Putative deoxyribonuclease, TatD family (ycfH), Pseudomonas aeruginosa

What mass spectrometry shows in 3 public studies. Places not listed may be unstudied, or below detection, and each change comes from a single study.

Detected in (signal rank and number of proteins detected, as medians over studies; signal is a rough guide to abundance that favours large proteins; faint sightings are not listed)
  pellicle biofilm	no. 530 of 1800 (1 study)
  cultured cells	no. 1400 of 2700 (3 studies, 750 to 2100)

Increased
  nutrient-replete growth vs 48 h nitrogen starvation — Pseudomonas aeruginosa UCBPP-PA14 cells in MOPS minimal medium — 2.5x (n=4)